LOC720791, Ribonuclease inhibitor, Macaca mulatta [F7CA88]

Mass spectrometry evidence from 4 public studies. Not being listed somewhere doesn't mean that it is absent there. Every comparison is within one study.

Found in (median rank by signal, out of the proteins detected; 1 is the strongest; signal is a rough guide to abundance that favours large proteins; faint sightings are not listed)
  spleen; rank 200 of 6400 (1 study)
  lung; rank 240 of 6200 (1 study)
  pituitary gland; rank 270 of 7200 (1 study)
  thymus; rank 290 of 6800 (1 study)
  uterus; rank 250 of 4800 (1 study)
  carotid artery; rank 240 of 4500 (1 study)
  facial skin; rank 220 of 3400 (1 study)
  fallopian tube; rank 310 of 6400 (1 study)
  thyroid gland; rank 280 of 5000 (1 study)
  adrenal gland; rank 360 of 7100 (1 study)
  aortic arch; rank 300 of 4800 (1 study)
  cecum; rank 360 of 6500 (1 study)
  femoral artery; rank 280 of 3500 (1 study)
  ovary; rank 330 of 4400 (1 study)
  stomach; rank 410 of 6600 (1 study)
  femoral vein; rank 320 of 3300 (1 study)
  kidney; rank 440 of 5900 (1 study)
  ileocecum; rank 420 of 5300 (1 study)
  skin of back; rank 420 of 5300 (1 study)
  duodenum; rank 460 of 5900 (1 study)
  hypothalamus; rank 480 of 6100 (1 study)
  hippocampus; rank 590 of 5800 (1 study)
  heart; rank 460 of 3300 (1 study)
  liver; rank 640 of 4900 (1 study)
  supramarginal gyrus; rank 760 of 6200 (1 study)
  skeletal muscle; rank 480 of 2000 (1 study)
  superior temporal gyrus; rank 830 of 6000 (1 study)
  frontal pole; rank 900 of 6000 (1 study)
  pancreas; rank 970 of 5300 (1 study)
  seminal plasma; rank 600 of 1600 (1 study)
  primary visual cortex; rank 670 of 1200 (1 study)
  entorhinal cortex; rank 690 of 1300 (1 study)
  dorsolateral prefrontal cortex; rank 650 of 1100 (1 study)

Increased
  gestation day 110 vs day 85 [albumin-depleted amniotic fluid from pregnant rhesus macaques]: 1.7x (n=7)
  gestation day 135 vs day 85 [albumin-depleted amniotic fluid from pregnant rhesus macaques]: 1.7x (n=7)